# RHTO_04517 (GNAT family acetyltransferase), Rhodotorula toruloides

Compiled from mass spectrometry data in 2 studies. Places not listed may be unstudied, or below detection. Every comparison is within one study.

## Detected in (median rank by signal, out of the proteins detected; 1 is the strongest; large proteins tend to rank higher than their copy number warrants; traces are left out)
cultured cells  #810 of 3000 (2 studies, 320 to 1300)

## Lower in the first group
Rhodotorula toruloides CBS 14 cells grown in batch bioreactor cultures under nitrogen limitation | xylose vs glucose as sole carbon source | 1.7x (n=3)
Rhodotorula toruloides cells grown on xylose in batch bioreactors | 120 h stationary phase vs 48 h exponential phase | 2x (n=3)